**PF3D7_0711300 (Uncharacterized protein) in Plasmodium falciparum**

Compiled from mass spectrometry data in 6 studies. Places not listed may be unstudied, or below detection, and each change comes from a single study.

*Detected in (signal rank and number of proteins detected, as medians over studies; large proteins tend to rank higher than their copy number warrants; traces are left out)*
- gametocytes	rank 880 of 4300 (1 study)
- asexual blood stage (Plasmodium falciparum with Homo sapiens)	rank 1100 of 5900 (1 study)
- stage V gametocytes	rank 860 of 2300 (1 study)
- cultured cells (Plasmodium falciparum with Homo sapiens)	rank 980 of 2500 (1 study)
- cultured cells	rank 1700 of 3800 (2 studies, 1500 to 1800)

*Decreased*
- Plasmodium falciparum IGP2 gametocytes in cultured human red blood cells; DPL deletion vs wild type, day 6: 1.7-fold (n=4)

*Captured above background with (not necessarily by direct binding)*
- anti-HA immunoprecipitates from Plasmodium falciparum DiCre clone II3 parasites in human erythrocytes at 16 h post-invasion; PfAP2-P-3HA pull-down vs control pull-down: 3.5-fold (n=3)